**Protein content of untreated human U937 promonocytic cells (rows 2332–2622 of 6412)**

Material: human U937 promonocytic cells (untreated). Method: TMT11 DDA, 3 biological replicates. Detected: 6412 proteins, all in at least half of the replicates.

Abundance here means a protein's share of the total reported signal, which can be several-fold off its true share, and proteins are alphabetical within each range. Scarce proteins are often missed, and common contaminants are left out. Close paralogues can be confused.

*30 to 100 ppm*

| Gene name | Protein |
| --- | --- |
| AAK1 | AP2-associated protein kinase 1 |
| AATF | Protein AATF |
| ABI1 | Abl interactor 1 |
| ABR | Active breakpoint cluster region-related protein |
| ABRAXAS2 | BRISC complex subunit Abraxas 2 |
| ACADSB | Short/branched chain specific acyl-CoA dehydrogenase, mitochondrial |
| ACBD3 | Golgi resident protein GCP60 |
| ACOT13 | Acyl-coenzyme A thioesterase 13 |
| ADGRE5 | Adhesion G protein-coupled receptor E5 |
| AGFG1 | Arf-GAP domain and FG repeat-containing protein 1 |
| AGPAT5 | 1-acyl-sn-glycerol-3-phosphate acyltransferase epsilon |
| AHCTF1 | Protein ELYS |
| AKAP13 | A-kinase anchor protein 13 |
| AKAP8L | A-kinase anchor protein 8-like |
| AKAP9 | A-kinase anchor protein 9 |
| ALDH6A1 | Methylmalonate-semialdehyde/malonate-semialdehyde dehydrogenase [acylating], mitochondrial |
| ANKHD1 | Ankyrin repeat and KH domain-containing protein 1 |
| ANKMY2 | Ankyrin repeat and MYND domain-containing protein 2 |
| ANKRD28 | Serine/threonine-protein phosphatase 6 regulatory ankyrin repeat subunit A |
| ARF5 | ADP-ribosylation factor 5 |
| ARFGEF1 | Brefeldin A-inhibited guanine nucleotide-exchange protein 1 |
| ARFIP1 | Arfaptin-1 |
| ARHGAP30 | Rho GTPase-activating protein 30 |
| ARID2 | AT-rich interactive domain-containing protein 2 |
| ASPSCR1 | Tether containing UBX domain for GLUT4 |
| ATAD1 | Outer mitochondrial transmembrane helix translocase |
| ATP2B4 | Plasma membrane calcium-transporting ATPase 4 |
| ATP6V0D1 | V-type proton ATPase subunit d 1 |
| BAG2 | BAG family molecular chaperone regulator 2 |
| BCAT1 | Branched-chain-amino-acid aminotransferase, cytosolic |
| BCKDHA | 2-oxoisovalerate dehydrogenase subunit alpha, mitochondrial |
| BID | BH3-interacting domain death agonist |
| BRD2 | Bromodomain-containing protein 2 |
| C1D | Nuclear nucleic acid-binding protein C1D |
| CARHSP1 | Calcium-regulated heat-stable protein 1 |
| CASP2 | Caspase-2 |
| CBX1 | Chromobox protein homolog 1 |
| CCDC86 | Coiled-coil domain-containing protein 86 |
| CCDC91 | Coiled-coil domain-containing protein 91 |
| CETN2 | Centrin-2 |
| CGAS | Cyclic GMP-AMP synthase |
| CGGBP1 | CGG triplet repeat-binding protein 1 |
| CHMP2B | Charged multivesicular body protein 2b |
| CHMP4A | Charged multivesicular body protein 4a |
| CHMP5 | Charged multivesicular body protein 5 |
| CHUK | Inhibitor of nuclear factor kappa-B kinase subunit alpha |
| COMMD8 | COMM domain-containing protein 8 |
| COX7C | Cytochrome c oxidase subunit 7C, mitochondrial |
| CPD | Carboxypeptidase D |
| CRTAP | Cartilage-associated protein |
| CTSA | Lysosomal protective protein |
| DBT | Lipoamide acyltransferase component of branched-chain alpha-keto acid dehydrogenase complex, mitochondrial |
| DCTN4 | Dynactin subunit 4 |
| DDA1 | DET1- and DDB1-associated protein 1 |
| DDI2 | Protein DDI1 homolog 2 |
| DDX10 | Probable ATP-dependent RNA helicase DDX10 |
| DHX37 | Probable ATP-dependent RNA helicase DHX37 |
| DIP2B | Disco-interacting protein 2 homolog B |
| DMXL2 | DmX-like protein 2 |
| DNAJA3 | DnaJ homolog subfamily A member 3, mitochondrial |
| DNAJC10 | DnaJ homolog subfamily C member 10 |
| DPM1 | Dolichol-phosphate mannosyltransferase subunit 1 |
| DUSP3 | Dual specificity protein phosphatase 3 |
| EMC2 | ER membrane protein complex subunit 2 |
| FAF2 | FAS-associated factor 2 |
| FAM162A | Protein FAM162A |
| FAM91A1 | Protein FAM91A1 |
| FANCD2 | Fanconi anemia group D2 protein |
| FCHO1 | F-BAR domain only protein 1 |
| FDX1 | Adrenodoxin, mitochondrial |
| FECH | Ferrochelatase, mitochondrial |
| FERMT1 | Fermitin family homolog 1 |
| FHL3 | Four and a half LIM domains protein 3 |
| FIBP | Acidic fibroblast growth factor intracellular-binding protein |
| FKBP15 | FK506-binding protein 15 |
| FKBP2 | Peptidyl-prolyl cis-trans isomerase FKBP2 |
| FLOT1 | Flotillin-1 |
| FOXK1 | Forkhead box protein K1 |
| FOXRED1 | FAD-dependent oxidoreductase domain-containing protein 1 |
| FRG1 | Protein FRG1 |
| FYB1 | FYN-binding protein 1 |
| GCLM | Glutamate--cysteine ligase regulatory subunit |
| GLYR1 | Cytokine-like nuclear factor N-PAC |
| GMFB | Glia maturation factor beta |
| GMNN | Geminin |
| GNA13 | Guanine nucleotide-binding protein subunit alpha-13 |
| GNB2 | Guanine nucleotide-binding protein G(I)/G(S)/G(T) subunit beta-2 |
| GNPAT | Dihydroxyacetone phosphate acyltransferase |
| GOLGA2 | Golgin subfamily A member 2 |
| GTF2E2 | Transcription initiation factor IIE subunit beta |
| GTF3C5 | General transcription factor 3C polypeptide 5 |
| H1-4 | Histone H1.4 |
| H2BC26 | Histone H2B type 3-B |
| HAUS1 | HAUS augmin-like complex subunit 1 |
| HAUS3 | HAUS augmin-like complex subunit 3 |
| HCCS | Holocytochrome c-type synthase |
| HDDC2 | 5'-deoxynucleotidase HDDC2 |
| HDHD2 | Haloacid dehalogenase-like hydrolase domain-containing protein 2 |
| HELLS | Lymphoid-specific helicase |
| HINT2 | Adenosine 5'-monophosphoramidase HINT2 |
| HMBS | Porphobilinogen deaminase |
| HMGCL | Hydroxymethylglutaryl-CoA lyase, mitochondrial |
| IL18 | Interleukin-18 |
| INTS1 | Integrator complex subunit 1 |
| INTS4 | Integrator complex subunit 4 |
| IRF5 | Interferon regulatory factor 5 |
| IWS1 | Protein IWS1 homolog |
| JUP | Junction plakoglobin |
| KIF14 | Kinesin-like protein KIF14 |
| KIF23 | Kinesin-like protein KIF23 |
| KIFBP | KIF-binding protein |
| KNTC1 | Kinetochore-associated protein 1 |
| LACTB | Serine beta-lactamase-like protein LACTB, mitochondrial |
| LAMP2 | Lysosome-associated membrane glycoprotein 2 |
| LAS1L | Ribosomal biogenesis protein LAS1L |
| LAT2 | Linker for activation of T-cells family member 2 |
| LDAH | Lipid droplet-associated hydrolase |
| LHPP | Phospholysine phosphohistidine inorganic pyrophosphate phosphatase |
| LPCAT1 | Lysophosphatidylcholine acyltransferase 1 |
| LSM14A | Protein LSM14 homolog A |
| LTN1 | E3 ubiquitin-protein ligase listerin |
| LYSMD2 | LysM and putative peptidoglycan-binding domain-containing protein 2 |
| MAIP1 | m-AAA protease-interacting protein 1, mitochondrial |
| MAP3K7 | Mitogen-activated protein kinase kinase kinase 7 |
| MAP4K4 | Mitogen-activated protein kinase kinase kinase kinase 4 |
| MCCC1 | Methylcrotonoyl-CoA carboxylase subunit alpha, mitochondrial |
| MIA3 | Transport and Golgi organization protein 1 homolog |
| MMUT | Methylmalonyl-CoA mutase, mitochondrial |
| MOB4 | MOB-like protein phocein |
| MON2 | Protein MON2 homolog |
| MOV10 | Helicase MOV-10 |
| MPG | DNA-3-methyladenine glycosylase |
| MPHOSPH6 | M-phase phosphoprotein 6 |
| MPHOSPH8 | M-phase phosphoprotein 8 |
| MPI | Mannose-6-phosphate isomerase |
| MPP1 | 55 kDa erythrocyte membrane protein |
| MRPL28 | Large ribosomal subunit protein bL28m |
| MRPL3 | Large ribosomal subunit protein uL3m |
| MRPL44 | Large ribosomal subunit protein mL44 |
| MRPL9 | Large ribosomal subunit protein bL9m |
| MRPS35 | Small ribosomal subunit protein mS35 |
| MRPS9 | Small ribosomal subunit protein uS9m |
| MSRA | Mitochondrial peptide methionine sulfoxide reductase |
| MT-CO2 | Cytochrome c oxidase subunit 2 |
| MT2A | Metallothionein-2 |
| MTCH2 | Mitochondrial carrier homolog 2 |
| MTX1 | Metaxin-1 |
| MTX2 | Metaxin-2 |
| NACC1 | Nucleus accumbens-associated protein 1 |
| NAGK | N-acetyl-D-glucosamine kinase |
| NARS2 | Asparaginyl-tRNA synthetase |
| NAXE | NAD(P)H-hydrate epimerase |
| NDRG3 | Protein NDRG3 |
| NDUFA2 | NADH dehydrogenase [ubiquinone] 1 alpha subcomplex subunit 2 |
| NDUFA5 | NADH dehydrogenase [ubiquinone] 1 alpha subcomplex subunit 5 |
| NDUFAF7 | Protein arginine methyltransferase NDUFAF7, mitochondrial |
| NDUFS6 | NADH dehydrogenase [ubiquinone] iron-sulfur protein 6, mitochondrial |
| NEDD1 | Protein NEDD1 |
| NEDD4 | E3 ubiquitin-protein ligase NEDD4 |
| NHP2 | H/ACA ribonucleoprotein complex subunit 2 |
| NKTR | NK-tumor recognition protein |
| NLE1 | Notchless protein homolog 1 |
| NOL10 | Nucleolar protein 10 |
| NOP14 | Nucleolar protein 14 |
| NSA2 | Ribosome biogenesis protein NSA2 homolog |
| NSD2 | Histone-lysine N-methyltransferase NSD2 |
| NTPCR | Cancer-related nucleoside-triphosphatase |
| NUP58 | Nucleoporin p58/p45 |
| OGFR | Opioid growth factor receptor |
| OSBPL3 | Oxysterol-binding protein-related protein 3 |
| OSGEP | tRNA N6-adenosine threonylcarbamoyltransferase |
| PAK1IP1 | p21-activated protein kinase-interacting protein 1 |
| PANK4 | 4'-phosphopantetheine phosphatase |
| PARN | Poly(A)-specific ribonuclease PARN |
| PCYOX1L | Prenylcysteine oxidase 1-like |
| PDPR | Pyruvate dehydrogenase phosphatase regulatory subunit, mitochondrial |
| PELP1 | Proline-, glutamic acid- and leucine-rich protein 1 |
| PEPD | Xaa-Pro dipeptidase |
| PIK3AP1 | Phosphoinositide 3-kinase adapter protein 1 |
| PIK3CG | Phosphatidylinositol 4,5-bisphosphate 3-kinase catalytic subunit gamma isoform |
| PIK3R4 | Phosphoinositide 3-kinase regulatory subunit 4 |
| PITPNA | Phosphatidylinositol transfer protein alpha isoform |
| PLCG1 | 1-phosphatidylinositol 4,5-bisphosphate phosphodiesterase gamma-1 |
| PLGRKT | Plasminogen receptor (KT) |
| PLS1 | Plastin-1 |
| POGLUT3 | Protein O-glucosyltransferase 3 |
| POLR1C | DNA-directed RNA polymerases I and III subunit RPAC1 |
| POLR1F | DNA-directed RNA polymerase I subunit RPA43 |
| POTEJ | POTE ankyrin domain family member J |
| PPP1R9B | Neurabin-2 |
| PPP2CA | Serine/threonine-protein phosphatase 2A catalytic subunit alpha isoform |
| PPP4C | Serine/threonine-protein phosphatase 4 catalytic subunit |
| PPP4R3A | Serine/threonine-protein phosphatase 4 regulatory subunit 3A |
| PPP6R3 | Serine/threonine-protein phosphatase 6 regulatory subunit 3 |
| PREPL | Prolyl endopeptidase-like |
| PRKRA | Interferon-inducible double-stranded RNA-dependent protein kinase activator A |
| PRPF39 | Pre-mRNA-processing factor 39 |
| PRPSAP1 | Phosphoribosyl pyrophosphate synthase-associated protein 1 |
| PRPSAP2 | Phosphoribosyl pyrophosphate synthase-associated protein 2 |
| PSME4 | Proteasome activator complex subunit 4 |
| PSMF1 | Proteasome inhibitor PI31 subunit |
| PSTPIP1 | Proline-serine-threonine phosphatase-interacting protein 1 |
| PTER | N-acetyltaurine hydrolase |
| PTPN12 | Tyrosine-protein phosphatase non-receptor type 12 |
| PYM1 | Partner of Y14 and mago |
| RAB27B | Ras-related protein Rab-27B |
| RAB3D | Ras-related protein Rab-3D |
| RAB8B | Ras-related protein Rab-8B |
| RABEP2 | Rab GTPase-binding effector protein 2 |
| RAD18 | E3 ubiquitin-protein ligase RAD18 |
| RASA1 | Ras GTPase-activating protein 1 |
| RBM6 | RNA-binding protein 6 |
| RETSAT | All-trans-retinol 13,14-reductase |
| RNGTT | mRNA-capping enzyme |
| RPP30 | Ribonuclease P protein subunit p30 |
| RPUSD2 | Pseudouridylate synthase RPUSD2 |
| RRP15 | RRP15-like protein |
| RTF2 | Replication termination factor 2 |
| RWDD1 | RWD domain-containing protein 1 |
| SAAL1 | Protein SAAL1 |
| SARS2 | Serine--tRNA ligase, mitochondrial |
| SCAMP2 | Secretory carrier-associated membrane protein 2 |
| SCAMP3 | Secretory carrier-associated membrane protein 3 |
| SDAD1 | Protein SDA1 homolog |
| SDF2L1 | Stromal cell-derived factor 2-like protein 1 |
| SEC11A | Signal peptidase complex catalytic subunit SEC11A |
| SEPTIN6 | Septin-6 |
| SF3B5 | Splicing factor 3B subunit 5 |
| SH3GLB1 | Endophilin-B1 |
| SH3GLB2 | Endophilin-B2 |
| SIPA1 | Signal-induced proliferation-associated protein 1 |
| SIRPA | Tyrosine-protein phosphatase non-receptor type substrate 1 |
| SLC16A3 | Monocarboxylate transporter 4 |
| SLC25A12 | Electrogenic aspartate/glutamate antiporter SLC25A12, mitochondrial |
| SLC25A19 | Mitochondrial thiamine pyrophosphate carrier |
| SLC43A3 | Equilibrative nucleobase transporter 1 |
| SLU7 | Pre-mRNA-splicing factor SLU7 |
| SMAP2 | Stromal membrane-associated protein 2 |
| SMN1 | Survival motor neuron protein |
| SPG21 | Maspardin |
| SREK1 | Splicing regulatory glutamine/lysine-rich protein 1 |
| SRGAP2 | SLIT-ROBO Rho GTPase-activating protein 2 |
| SRP19 | Signal recognition particle 19 kDa protein |
| SS18 | Protein SSXT |
| SSR3 | Translocon-associated protein subunit gamma |
| STAT6 | Signal transducer and activator of transcription 6 |
| SUGP1 | SURP and G-patch domain-containing protein 1 |
| SUMO3 | Small ubiquitin-related modifier 3 |
| SUN2 | SUN domain-containing protein 2 |
| SUPT4H1 | Transcription elongation factor SPT4 |
| SUPV3L1 | ATP-dependent RNA helicase SUPV3L1, mitochondrial |
| SYNE3 | Nesprin-3 |
| TACO1 | Translational activator of cytochrome c oxidase 1 |
| TAP2 | Antigen peptide transporter 2 |
| TBC1D1 | TBC1 domain family member 1 |
| TESC | Calcineurin B homologous protein 3 |
| TGFB1 | Transforming growth factor beta-1 proprotein |
| TIMELESS | Protein timeless homolog |
| TIMM10 | Mitochondrial import inner membrane translocase subunit Tim10 |
| TLE3 | Transducin-like enhancer protein 3 |
| TMF1 | TATA element modulatory factor |
| TNFAIP8 | Tumor necrosis factor alpha-induced protein 8 |
| TOE1 | Target of EGR1 protein 1 |
| TOMM20 | Mitochondrial import receptor subunit TOM20 homolog |
| TOMM22 | Mitochondrial import receptor subunit TOM22 homolog |
| TOPBP1 | DNA topoisomerase 2-binding protein 1 |
| TRIM33 | E3 ubiquitin-protein ligase TRIM33 |
| TTC19 | Tetratricopeptide repeat protein 19, mitochondrial |
| TTC39C | Tetratricopeptide repeat protein 39C |
| TUBA1C | Tubulin alpha-1C chain |
| TUBB4B | Tubulin beta-4B chain |
| TXNRD2 | Thioredoxin reductase 2, mitochondrial |
| UBE2Q1 | Ubiquitin-conjugating enzyme E2 Q1 |
| UBE2S | Ubiquitin-conjugating enzyme E2 S |
| UCK2 | Uridine-cytidine kinase 2 |
| VAV3 | Guanine nucleotide exchange factor VAV3 |
| VIRMA | Protein virilizer homolog |
| VPS11 | Vacuolar protein sorting-associated protein 11 homolog |
| VPS53 | Vacuolar protein sorting-associated protein 53 homolog |
| WASHC4 | WASH complex subunit 4 |
| WDR77 | Methylosome protein WDR77 |
| WRNIP1 | ATPase WRNIP1 |
| XPO4 | Exportin-4 |
| YARS2 | Tyrosine--tRNA ligase, mitochondrial |
| ZC3H13 | Zinc finger CCCH domain-containing protein 13 |
| ZCCHC8 | Zinc finger CCHC domain-containing protein 8 |
| ZMAT2 | Zinc finger matrin-type protein 2 |
| ZMYM3 | Zinc finger MYM-type protein 3 |
| ZMYM4 | Zinc finger MYM-type protein 4 |
| ZNF512 | Zinc finger protein 512 |
| ZNF706 | Zinc finger protein 706 |